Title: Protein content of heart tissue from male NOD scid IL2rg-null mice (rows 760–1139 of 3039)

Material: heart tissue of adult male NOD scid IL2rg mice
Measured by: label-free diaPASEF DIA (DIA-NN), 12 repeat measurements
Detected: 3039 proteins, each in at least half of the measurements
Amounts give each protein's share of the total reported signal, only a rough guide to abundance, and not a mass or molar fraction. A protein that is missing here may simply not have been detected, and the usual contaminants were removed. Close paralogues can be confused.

760. Lama2, Laminin subunit alpha-2 | 150 ppm
761. Gfm1, Elongation factor G, mitochondrial | 150 ppm
762. Snta1, Alpha-1-syntrophin | 150 ppm
763. Pgd, 6-phosphogluconate dehydrogenase, decarboxylating | 150 ppm
764. Gsn, Gelsolin | 140 ppm
765. Blmh, Bleomycin hydrolase | 140 ppm
766. Gstm5, Glutathione S-transferase Mu 5 | 140 ppm
767. Tomm40, Mitochondrial import receptor subunit TOM40 homolog | 140 ppm
768. Rpl31, Large ribosomal subunit protein eL31 | 140 ppm
769. Rps19, Small ribosomal subunit protein eS19 | 140 ppm
770. Otub1, Ubiquitin thioesterase OTUB1 | 140 ppm
771. Sqor, Sulfide:quinone oxidoreductase, mitochondrial | 140 ppm
772. Comt, Catechol O-methyltransferase | 140 ppm
773. Psmd11, 26S proteasome non-ATPase regulatory subunit 11 | 140 ppm
774. Smim20, Small integral membrane protein 20 | 140 ppm
775. Tmpo, Lamina-associated polypeptide 2, isoforms beta/delta/epsilon/gamma | 140 ppm
776. Txndc17, Thioredoxin domain-containing protein 17 | 140 ppm
777. Pacsin2, Protein kinase C and casein kinase substrate in neurons protein 2 | 140 ppm
778. Capns1, Calpain small subunit 1 | 140 ppm
779. Anxa1, Annexin A1 | 140 ppm
780. Ppt1, Palmitoyl-protein thioesterase 1 | 140 ppm
781. Rab10, Ras-related protein Rab-10 | 140 ppm
782. Hmgn2, Non-histone chromosomal protein HMG-17 | 140 ppm
783. Pcmt1, Protein-L-isoaspartate(D-aspartate) O-methyltransferase | 140 ppm
784. Itga7, Integrin alpha-7 | 140 ppm
785. Abhd11, sn-1-specific diacylglycerol lipase ABHD11 | 140 ppm
786. Hspb2, Heat shock protein beta-2 | 140 ppm
787. Get3, ATPase GET3 | 140 ppm
788. Ttn, Titin | 140 ppm
789. Cisd2, CDGSH iron-sulfur domain-containing protein 2 | 140 ppm
790. Eloc, Elongin-C | 140 ppm
791. Isg15, Ubiquitin-like protein ISG15 | 140 ppm
792. Rpl26, Large ribosomal subunit protein uL24 | 140 ppm
793. Pmpcb, Mitochondrial-processing peptidase subunit beta | 140 ppm
794. Vamp3, Vesicle-associated membrane protein 3 | 140 ppm
795. Ilk, Scaffold protein ILK | 140 ppm
796. Uqcr11, Cytochrome b-c1 complex subunit 10 | 140 ppm
797. Cmpk2, UMP-CMP kinase 2, mitochondrial | 140 ppm
798. Sgcg, Gamma-sarcoglycan | 140 ppm
799. Tbcb, Tubulin-folding cofactor B | 140 ppm
800. Hagh, Hydroxyacylglutathione hydrolase, mitochondrial | 140 ppm
801. Perm1, PGC-1 and ERR-induced regulator in muscle protein 1 | 130 ppm
802. Bcam, Basal cell adhesion molecule | 130 ppm
803. Calu, Calumenin | 130 ppm
804. Smpx, Small muscular protein | 130 ppm
805. Chchd7, Coiled-coil-helix-coiled-coil-helix domain-containing protein 7 | 130 ppm
806. Ddost, Dolichyl-diphosphooligosaccharide--protein glycosyltransferase 48 kDa subunit | 130 ppm
807. Anxa7, Annexin A7 | 130 ppm
808. Glrx3, Glutaredoxin-3 | 130 ppm
809. Psma4, Proteasome subunit alpha type-4 | 130 ppm
810. Mpst, 3-mercaptopyruvate sulfurtransferase | 130 ppm
811. Pdlim1, PDZ and LIM domain protein 1 | 130 ppm
812. Pdlim4, PDZ and LIM domain protein 4 | 130 ppm
813. Nmt1, Glycylpeptide N-tetradecanoyltransferase 1 | 130 ppm
814. Isca2, Iron-sulfur cluster assembly 2 homolog, mitochondrial | 130 ppm
815. Cuta, Protein CutA | 130 ppm
816. Pcp4l1, Purkinje cell protein 4-like protein 1 | 130 ppm
817. Fbln5, Fibulin-5 | 130 ppm
818. H3-5, Histone H3.3C | 130 ppm
819. L2hgdh, L-2-hydroxyglutarate dehydrogenase, mitochondrial | 130 ppm
820. Serpinf2, Alpha-2-antiplasmin | 130 ppm
821. Tppp3, Tubulin polymerization-promoting protein family member 3 | 130 ppm
822. Ddah2, Putative hydrolase DDAH2 | 130 ppm
823. Timm8b, Mitochondrial import inner membrane translocase subunit Tim8 B | 130 ppm
824. Timm21, Mitochondrial import inner membrane translocase subunit Tim21 | 130 ppm
825. Rpl24, Large ribosomal subunit protein eL24 | 130 ppm
826. Coa6, Cytochrome c oxidase assembly factor 6 homolog | 130 ppm
827. Rpl29, Large ribosomal subunit protein eL29 | 130 ppm
828. Psmb5, Proteasome subunit beta type-5 | 130 ppm
829. Aldh3a2, Aldehyde dehydrogenase family 3 member A2 | 130 ppm
830. Ppm1b, Protein phosphatase 1B | 130 ppm
831. Cmbl, Carboxymethylenebutenolidase homolog | 130 ppm
832. Pura, Transcriptional activator protein Pur-alpha | 130 ppm
833. Cap1, Adenylyl cyclase-associated protein 1 | 130 ppm
834. Ckap4, Cytoskeleton-associated protein 4 | 130 ppm
835. Romo1, Reactive oxygen species modulator 1 | 130 ppm
836. Acyp1, Acylphosphatase-1 | 130 ppm
837. Bzw2, eIF5-mimic protein 1 | 130 ppm
838. Ttc38, Tetratricopeptide repeat protein 38 | 130 ppm
839. Iba57, Iron-sulfur cluster assembly factor IBA57, mitochondrial | 130 ppm
840. Gbe1, 1,4-alpha-glucan-branching enzyme | 130 ppm
841. Rps7, Small ribosomal subunit protein eS7 | 130 ppm
842. Pls3, Plastin-3 | 130 ppm
843. Retreg1, Reticulophagy regulator 1 | 130 ppm
844. Mgst3, Glutathione S-transferase 3, mitochondrial | 130 ppm
845. Psmc2, 26S proteasome regulatory subunit 7 | 130 ppm
846. Rab2a, Ras-related protein Rab-2A | 130 ppm
847. Itih4, Inter alpha-trypsin inhibitor, heavy chain 4 | 130 ppm
848. Eml2, Echinoderm microtubule-associated protein-like 2 | 130 ppm
849. Psmd4, 26S proteasome non-ATPase regulatory subunit 4 | 120 ppm
850. Tmed10, Transmembrane emp24 domain-containing protein 10 | 120 ppm
851. Septin7, Septin-7 | 120 ppm
852. Actg1, Actin, cytoplasmic 2 | 120 ppm
853. mt-Nd2, NADH-ubiquinone oxidoreductase chain 2 | 120 ppm
854. Abcb8, Mitochondrial potassium channel ATP-binding subunit | 120 ppm
855. Nsfl1c, NSFL1 cofactor p47 | 120 ppm
856. Sptan1, Spectrin alpha chain, non-erythrocytic 1 | 120 ppm
857. Speg, Striated muscle-specific serine/threonine-protein kinase | 120 ppm
858. Mapk3, Mitogen-activated protein kinase 3 | 120 ppm
859. Mapt, Microtubule-associated protein tau | 120 ppm
860. Mapre1, Microtubule-associated protein RP/EB family member 1 | 120 ppm
861. Pafah1b1, Platelet-activating factor acetylhydrolase IB subunit beta | 120 ppm
862. Eif4h, Eukaryotic translation initiation factor 4H | 120 ppm
863. Lamc1, Laminin subunit gamma-1 | 120 ppm
864. Atp1a2, Sodium/potassium-transporting ATPase subunit alpha-2 | 120 ppm
865. Cndp2, Cytosolic non-specific dipeptidase | 120 ppm
866. Pam16, Mitochondrial import inner membrane translocase subunit TIM16 | 120 ppm
867. Prnp, Major prion protein | 120 ppm
868. Cst3, Cystatin-C | 120 ppm
869. Kif5b, Kinesin-1 heavy chain | 120 ppm
870. Pfkl, ATP-dependent 6-phosphofructokinase, liver type | 120 ppm
871. Pdk4, [Pyruvate dehydrogenase (acetyl-transferring)] kinase isozyme 4, mitochondrial | 120 ppm
872. Dnpep, Aspartyl aminopeptidase | 120 ppm
873. Isoc1, Isochorismatase domain-containing protein 1 | 120 ppm
874. Tsfm, Elongation factor Ts, mitochondrial | 120 ppm
875. Psmc3, 26S proteasome regulatory subunit 6A | 120 ppm
876. Cct8, T-complex protein 1 subunit theta | 120 ppm
877. Tln1, Talin-1 | 120 ppm
878. Kpnb1, Importin subunit beta-1 | 120 ppm
879. Vps26a, Vacuolar protein sorting-associated protein 26A | 120 ppm
880. Psma3, Proteasome subunit alpha type-3 | 120 ppm
881. Pdcd5, Programmed cell death protein 5 | 120 ppm
882. Naxd, ATP-dependent (S)-NAD(P)H-hydrate dehydratase | 120 ppm
883. Elob, Elongin-B | 120 ppm
884. Ddx5, Probable ATP-dependent RNA helicase DDX5 | 120 ppm
885. Htra2, Serine protease HTRA2, mitochondrial | 120 ppm
886. Eif2s1, Eukaryotic translation initiation factor 2 subunit 1 | 120 ppm
887. Gart, Trifunctional purine biosynthetic protein adenosine-3 | 120 ppm
888. Rab21, Ras-related protein Rab-21 | 120 ppm
889. Rpl23, Large ribosomal subunit protein uL14 | 120 ppm
890. Tmsb10, Thymosin beta-10 | 120 ppm
891. Sh3bgrl, Adapter Sh3bgrl | 120 ppm
892. Psma2, Proteasome subunit alpha type-2 | 120 ppm
893. Timm23, Mitochondrial import inner membrane translocase subunit Tim23 | 120 ppm
894. S100a10, Protein S100-A10 | 120 ppm
895. Pc, Pyruvate carboxylase, mitochondrial | 120 ppm
896. Vapa, Vesicle-associated membrane protein-associated protein A | 120 ppm
897. Ranbp1, Ran-specific GTPase-activating protein | 120 ppm
898. Ewsr1, RNA-binding protein EWS | 120 ppm
899. Kras, GTPase KRas | 120 ppm
900. Hnrnpd, Heterogeneous nuclear ribonucleoprotein D0 | 120 ppm
901. Acp6, Lysophosphatidic acid phosphatase type 6 | 120 ppm
902. Unc45b, Protein unc-45 homolog B | 120 ppm
903. Adh1, Alcohol dehydrogenase 1 | 120 ppm
904. Tns2, Tensin-2 | 110 ppm
905. Ybx1, Y-box-binding protein 1 | 110 ppm
906. Dhrs11, Dehydrogenase/reductase SDR family member 11 | 110 ppm
907. F2, Prothrombin | 110 ppm
908. Pitrm1, Presequence protease, mitochondrial | 110 ppm
909. Dag1, Dystroglycan 1 | 110 ppm
910. Gpt, Alanine aminotransferase 1 | 110 ppm
911. Rps5, Small ribosomal subunit protein uS7 | 110 ppm
912. Rab14, Ras-related protein Rab-14 | 110 ppm
913. Gnas, Guanine nucleotide-binding protein G(s) subunit alpha isoforms XLas | 110 ppm
914. Slc30a9, Proton-coupled zinc antiporter SLC30A9, mitochondrial | 110 ppm
915. Tmed2, Transmembrane emp24 domain-containing protein 2 | 110 ppm
916. Lamb1, Laminin subunit beta-1 | 110 ppm
917. A1bg, Alpha-1B-glycoprotein | 110 ppm
918. Fetub, Fetuin-B | 110 ppm
919. Dnm2, Dynamin-2 | 110 ppm
920. Dctn2, Dynactin subunit 2 | 110 ppm
921. Cops4, COP9 signalosome complex subunit 4 | 110 ppm
922. Stx12, Syntaxin-12 | 110 ppm
923. Rpl10, Large ribosomal subunit protein uL16 | 110 ppm
924. Psmd13, 26S proteasome non-ATPase regulatory subunit 13 | 110 ppm
925. Psmd3, 26S proteasome non-ATPase regulatory subunit 3 | 110 ppm
926. Iscu, Iron-sulfur cluster assembly enzyme ISCU | 110 ppm
927. Taco1, Translational activator of cytochrome c oxidase 1 | 110 ppm
928. Map2k2, Dual specificity mitogen-activated protein kinase kinase 2 | 110 ppm
929. Rbpms, RNA-binding protein with multiple splicing | 110 ppm
930. Rsu1, Ras suppressor protein 1 | 110 ppm
931. Fgf1, Fibroblast growth factor 1 | 110 ppm
932. Clic1, Chloride intracellular channel protein 1 | 110 ppm
933. Mtpn, Myotrophin | 110 ppm
934. Ecsit, Evolutionarily conserved signaling intermediate in Toll pathway, mitochondrial | 110 ppm
935. Cltb, Clathrin light chain B | 110 ppm
936. Pdcd6ip, Programmed cell death 6-interacting protein | 110 ppm
937. Mapre2, Microtubule-associated protein RP/EB family member 2 | 110 ppm
938. Atic, Bifunctional purine biosynthesis protein ATIC | 110 ppm
939. Hnrnpa1, Heterogeneous nuclear ribonucleoprotein A1 | 110 ppm
940. Kyat1, Kynurenine--oxoglutarate transaminase 1 | 110 ppm
941. Psmb3, Proteasome subunit beta type-3 | 110 ppm
942. Tmed4, Transmembrane emp24 domain-containing protein 4 | 110 ppm
943. Tomm20, Mitochondrial import receptor subunit TOM20 homolog | 110 ppm
944. Myadm, Myeloid-associated differentiation marker | 110 ppm
945. Cfd, Complement factor D | 110 ppm
946. Itih2, Inter-alpha-trypsin inhibitor heavy chain H2 | 110 ppm
947. Iars1, Isoleucine--tRNA ligase, cytoplasmic | 110 ppm
948. Sgcb, Beta-sarcoglycan | 110 ppm
949. Rps10, Small ribosomal subunit protein eS10 | 110 ppm
950. Rpl36a, Large ribosomal subunit protein eL42 | 110 ppm
951. Pon1, Serum paraoxonase/arylesterase 1 | 110 ppm
952. Pa2g4, Proliferation-associated protein 2G4 | 110 ppm
953. Fkbp4, Peptidyl-prolyl cis-trans isomerase FKBP4 | 110 ppm
954. Txnrd2, Thioredoxin reductase 2, mitochondrial | 110 ppm
955. Bola1, BolA-like protein 1 | 110 ppm
956. Dync1i2, Cytoplasmic dynein 1 intermediate chain 2 | 110 ppm
957. Vat1, Synaptic vesicle membrane protein VAT-1 homolog | 110 ppm
958. Tpm2, Tropomyosin beta chain | 110 ppm
959. G3bp1, Ras GTPase-activating protein-binding protein 1 | 110 ppm
960. Tmem182, Transmembrane protein 182 | 110 ppm
961. Pea15, Astrocytic phosphoprotein PEA-15 | 110 ppm
962. Tcp1, T-complex protein 1 subunit alpha | 110 ppm
963. Ghitm, Growth hormone-inducible transmembrane protein | 100 ppm
964. Itpa, Inosine triphosphate pyrophosphatase | 100 ppm
965. Cct7, T-complex protein 1 subunit eta | 100 ppm
966. Ly6c1, Lymphocyte antigen 6C1 | 100 ppm
967. Cluh, Clustered mitochondria protein homolog | 100 ppm
968. Septin2, Septin-2 | 100 ppm
969. Tbca, Tubulin-specific chaperone A | 100 ppm
970. Rpl9, Large ribosomal subunit protein uL6 | 100 ppm
971. Nol3, Nucleolar protein 3 | 100 ppm
972. Hrg, Histidine-rich glycoprotein | 100 ppm
973. Tmem143, Transmembrane protein 143 | 100 ppm
974. Tmx1, Thioredoxin-related transmembrane protein 1 | 100 ppm
975. Aldh1b1, Aldehyde dehydrogenase X, mitochondrial | 100 ppm
976. Msrb3, Methionine-R-sulfoxide reductase B3, mitochondrial | 100 ppm
977. Psmc1, 26S proteasome regulatory subunit 4 | 100 ppm
978. Actr3, Actin-related protein 3 | 100 ppm
979. Rdx, Radixin | 100 ppm
980. Cnbp, CCHC-type zinc finger nucleic acid binding protein | 100 ppm
981. Serbp1, SERPINE1 mRNA-binding protein 1 | 100 ppm
982. Cryz, Quinone oxidoreductase | 100 ppm
983. Psmc5, 26S proteasome regulatory subunit 8 | 100 ppm
984. Nudt8, Mitochondrial coenzyme A diphosphatase NUDT8 | 100 ppm
985. Rpl13a, Large ribosomal subunit protein uL13 | 100 ppm
986. Ncl, Nucleolin | 100 ppm
987. Hdlbp, Vigilin | 100 ppm
988. Pmpca, Mitochondrial-processing peptidase subunit alpha | 100 ppm
989. H2-Q10, H-2 class I histocompatibility antigen, Q10 alpha chain | 100 ppm
990. Rtn4, Reticulon-4 | 100 ppm
991. Eif2s3x, Eukaryotic translation initiation factor 2 subunit 3, X-linked | 100 ppm
992. Aldh1a1, Aldehyde dehydrogenase 1A1 | 100 ppm
993. Cct2, T-complex protein 1 subunit beta | 100 ppm
994. Manf, Mesencephalic astrocyte-derived neurotrophic factor | 100 ppm
995. Agpat3, 1-acyl-sn-glycerol-3-phosphate acyltransferase gamma | 100 ppm
996. Lims1, LIM and senescent cell antigen-like-containing domain protein 1 | 100 ppm
997. Eif3c, Eukaryotic translation initiation factor 3 subunit C | 100 ppm
998. Fau, Ubiquitin-like FUBI-ribosomal protein eS30 fusion protein | 100 ppm
999. Blvra, Biliverdin reductase A | 100 ppm
1000. Nid1, Nidogen-1 | 100 ppm
1001. Tfam, Transcription factor A, mitochondrial | 100 ppm
1002. Stom, Stomatin | 100 ppm
1003. Cdc37, Hsp90 co-chaperone Cdc37 | 100 ppm
1004. Aco1, Cytoplasmic aconitate hydratase | 100 ppm
1005. Myl1, Myosin light chain 1/3, skeletal muscle isoform | 100 ppm
1006. Cct4, T-complex protein 1 subunit delta | 100 ppm
1007. Hmgcl, Hydroxymethylglutaryl-CoA lyase, mitochondrial | 99 ppm
1008. Bckdk, Branched-chain alpha-ketoacid dehydrogenase kinase | 99 ppm
1009. Hccs, Holocytochrome c-type synthase | 99 ppm
1010. Gmps, GMP synthase [glutamine-hydrolyzing] | 99 ppm
1011. Coa7, Cytochrome c oxidase assembly factor 7 | 99 ppm
1012. Cfh, Complement factor H | 99 ppm
1013. Myo1c, Unconventional myosin-Ic | 99 ppm
1014. Hp1bp3, Heterochromatin protein 1-binding protein 3 | 99 ppm
1015. Rpl36, Large ribosomal subunit protein eL36 | 98 ppm
1016. Mthfd1, C-1-tetrahydrofolate synthase, cytoplasmic | 98 ppm
1017. Rps17, Small ribosomal subunit protein eS17 | 98 ppm
1018. Lnpep, Leucyl-cystinyl aminopeptidase | 98 ppm
1019. Gpx3, Glutathione peroxidase 3 | 98 ppm
1020. Arf5, ADP-ribosylation factor 5 | 98 ppm
1021. Syncrip, Heterogeneous nuclear ribonucleoprotein Q | 97 ppm
1022. Nudcd3, NudC domain-containing protein 3 | 97 ppm
1023. Ppp1r7, Protein phosphatase 1 regulatory subunit 7 | 97 ppm
1024. Phka1, Phosphorylase b kinase regulatory subunit alpha, skeletal muscle isoform | 97 ppm
1025. Tax1bp3, Tax1-binding protein 3 | 97 ppm
1026. Mypn, Myopalladin | 97 ppm
1027. Sorbs1, Sorbin and SH3 domain-containing protein 1 | 97 ppm
1028. Abhd10, Palmitoyl-protein thioesterase ABHD10, mitochondrial | 97 ppm
1029. Clu, Clusterin | 97 ppm
1030. Tns1, Tensin-1 | 97 ppm
1031. Pgp, Glycerol-3-phosphate phosphatase | 97 ppm
1032. Tmed9, Transmembrane emp24 domain-containing protein 9 | 96 ppm
1033. Sptbn1, Spectrin beta chain, non-erythrocytic 1 | 96 ppm
1034. Agk, Acylglycerol kinase, mitochondrial | 96 ppm
1035. Rps29, Small ribosomal subunit protein uS14 | 96 ppm
1036. Cyb5r1, NADH-cytochrome b5 reductase 1 | 96 ppm
1037. Tmod1, Tropomodulin-1 | 96 ppm
1038. Cfb, Complement factor B | 96 ppm
1039. Eprs1, Bifunctional glutamate/proline--tRNA ligase | 96 ppm
1040. Tomm70, Mitochondrial import receptor subunit TOM70 | 96 ppm
1041. Actr1a, Alpha-centractin | 95 ppm
1042. Capn2, Calpain-2 catalytic subunit | 95 ppm
1043. Oxnad1, Oxidoreductase NAD-binding domain-containing protein 1 | 95 ppm
1044. Sh3glb1, Endophilin-B1 | 95 ppm
1045. Thbs1, Thrombospondin-1 | 95 ppm
1046. Ppp1r14c, Protein phosphatase 1 regulatory subunit 14C | 95 ppm
1047. Cfi, Complement factor I | 95 ppm
1048. Hspa4l, Heat shock 70 kDa protein 4L | 95 ppm
1049. Ubxn1, UBX domain-containing protein 1 | 95 ppm
1050. Rab5a, Ras-related protein Rab-5A | 94 ppm
1051. Coro6, Coronin-6 | 94 ppm
1052. Tmem109, Voltage-gated monoatomic cation channel TMEM109 | 94 ppm
1053. Afg1l, AFG1-like ATPase | 94 ppm
1054. Pnpo, Pyridoxine-5'-phosphate oxidase | 94 ppm
1055. Gatc, Glutamyl-tRNA(Gln) amidotransferase subunit C, mitochondrial | 94 ppm
1056. Ctnnb1, Catenin beta-1 | 94 ppm
1057. Ggct, Gamma-glutamylcyclotransferase | 94 ppm
1058. Pfn2, Profilin-2 | 93 ppm
1059. Set, Protein SET | 93 ppm
1060. Eif4e, Eukaryotic translation initiation factor 4E | 93 ppm
1061. Nfs1, Cysteine desulfurase | 92 ppm
1062. Fundc2, FUN14 domain-containing protein 2 | 92 ppm
1063. Gsr, Glutathione reductase, mitochondrial | 92 ppm
1064. Cops3, COP9 signalosome complex subunit 3 | 92 ppm
1065. Bri3bp, BRI3-binding protein | 92 ppm
1066. Ppp3ca, Protein phosphatase 3 catalytic subunit alpha | 92 ppm
1067. Cct6a, T-complex protein 1 subunit zeta | 92 ppm
1068. Rplp1, Large ribosomal subunit protein P1 | 92 ppm
1069. Gstz1, Maleylacetoacetate isomerase | 92 ppm
1070. Vwa5a, von Willebrand factor A domain-containing protein 5A | 92 ppm
1071. Paics, Bifunctional phosphoribosylaminoimidazole carboxylase/phosphoribosylaminoimidazole succinocarboxamide synthetase | 92 ppm
1072. C4b, Complement C4-B | 91 ppm
1073. Grb2, Growth factor receptor-bound protein 2 | 91 ppm
1074. Lasp1, LIM and SH3 domain protein 1 | 91 ppm
1075. Atp2a3, Sarcoplasmic/endoplasmic reticulum calcium ATPase 3 | 91 ppm
1076. Oxa1l, Mitochondrial inner membrane protein OXA1L | 91 ppm
1077. Rab18, Ras-related protein Rab-18 | 91 ppm
1078. Rpl30, Large ribosomal subunit protein eL30 | 91 ppm
1079. Prep, Prolyl endopeptidase | 91 ppm
1080. Kars1, Lysine--tRNA ligase | 91 ppm
1081. Pbxip1, Pre-B-cell leukemia transcription factor-interacting protein 1 | 90 ppm
1082. Fmc1, Protein FMC1 homolog | 90 ppm
1083. Skp1, S-phase kinase-associated protein 1 | 90 ppm
1084. Arpp19, cAMP-regulated phosphoprotein 19 | 90 ppm
1085. Tst, Thiosulfate sulfurtransferase | 90 ppm
1086. Psmd7, 26S proteasome non-ATPase regulatory subunit 7 | 90 ppm
1087. Cct3, T-complex protein 1 subunit gamma | 89 ppm
1088. Mrpl41, Large ribosomal subunit protein mL41 | 89 ppm
1089. Psmd1, 26S proteasome non-ATPase regulatory subunit 1 | 89 ppm
1090. Col4a1, Collagen alpha-1(IV) chain | 89 ppm
1091. Lclat1, Lysocardiolipin acyltransferase 1 | 89 ppm
1092. Lta4h, Leukotriene A-4 hydrolase | 89 ppm
1093. Arf4, ADP-ribosylation factor 4 | 89 ppm
1094. Dnaja4, DnaJ homolog subfamily A member 4 | 89 ppm
1095. Bnip1, Vesicle transport protein SEC20 | 89 ppm
1096. Fblim1, Filamin-binding LIM protein 1 | 89 ppm
1097. Cct5, T-complex protein 1 subunit epsilon | 89 ppm
1098. Arpc3, Actin-related protein 2/3 complex subunit 3 | 88 ppm
1099. Sarnp, SAP domain-containing ribonucleoprotein | 88 ppm
1100. Ppp2r2a, Serine/threonine-protein phosphatase 2A 55 kDa regulatory subunit B alpha isoform | 88 ppm
1101. Mrps30, Large ribosomal subunit protein mL65 | 88 ppm
1102. Cops8, COP9 signalosome complex subunit 8 | 88 ppm
1103. F13a1, Coagulation factor XIII A chain | 88 ppm
1104. Ptpn11, Tyrosine-protein phosphatase non-receptor type 11 | 88 ppm
1105. Dync1li1, Cytoplasmic dynein 1 light intermediate chain 1 | 88 ppm
1106. Pgrmc2, Membrane-associated progesterone receptor component 2 | 88 ppm
1107. Cand1, Cullin-associated NEDD8-dissociated protein 1 | 88 ppm
1108. Cmc2, COX assembly mitochondrial protein 2 homolog | 88 ppm
1109. Prkag1, 5'-AMP-activated protein kinase subunit gamma-1 | 87 ppm
1110. Caprin1, Caprin-1 | 87 ppm
1111. Lamp2, Lysosome-associated membrane glycoprotein 2 | 87 ppm
1112. Hprt1, Hypoxanthine-guanine phosphoribosyltransferase | 87 ppm
1113. Psmd12, 26S proteasome non-ATPase regulatory subunit 12 | 87 ppm
1114. Glul, Glutamine synthetase | 87 ppm
1115. Arpc5l, Actin-related protein 2/3 complex subunit 5-like protein | 87 ppm
1116. Psmb2, Proteasome subunit beta type-2 | 87 ppm
1117. Timmdc1, Complex I assembly factor TIMMDC1, mitochondrial | 87 ppm
1118. Acad11, Acyl-CoA dehydrogenase family member 11 | 86 ppm
1119. Rpl17, Large ribosomal subunit protein uL22 | 86 ppm
1120. Ank1, Ankyrin-1 | 86 ppm
1121. Bcap31, B-cell receptor-associated protein 31 | 86 ppm
1122. Dtna, Dystrobrevin alpha | 86 ppm
1123. Cnn1, Calponin-1 | 86 ppm
1124. Mrpl35, Large ribosomal subunit protein bL35m | 86 ppm
1125. Cars2, Probable cysteine--tRNA ligase, mitochondrial | 85 ppm
1126. Mtx1, Metaxin-1 | 85 ppm
1127. Mgll, Monoglyceride lipase | 85 ppm
1128. Tpd52l2, Tumor protein D54 | 85 ppm
1129. Cacna2d1, Voltage-dependent calcium channel subunit alpha-2/delta-1 | 85 ppm
1130. Arpc2, Actin-related protein 2/3 complex subunit 2 | 85 ppm
1131. Hnrnpm, Heterogeneous nuclear ribonucleoprotein M | 85 ppm
1132. Vps28, Vacuolar protein sorting-associated protein 28 homolog | 85 ppm
1133. Syngr1, Synaptogyrin-1 | 85 ppm
1134. Mavs, Mitochondrial antiviral-signaling protein | 85 ppm
1135. QNG1, Queuosine 5'-phosphate N-glycosylase/hydrolase | 85 ppm
1136. Hdgf, Hepatoma-derived growth factor | 84 ppm
1137. Dmac1, Distal membrane-arm assembly complex protein 1 | 84 ppm
1138. Erp29, Endoplasmic reticulum resident protein 29 | 84 ppm
1139. Vbp1, Prefoldin subunit 3 | 84 ppm